XP_020945718 (glutathione S-transferase Mu 1-like isoform X2) in Sus scrofa

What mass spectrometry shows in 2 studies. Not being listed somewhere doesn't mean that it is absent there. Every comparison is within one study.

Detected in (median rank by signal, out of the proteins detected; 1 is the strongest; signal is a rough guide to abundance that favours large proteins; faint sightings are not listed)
* liver | rank 270 of 1500 (1 study)
* adenohypophysis | rank 840 of 2600 (1 study)

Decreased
* GHR knockout vs wild type [adenohypophysis of 6-month-old pigs]: 1.5x (n=4)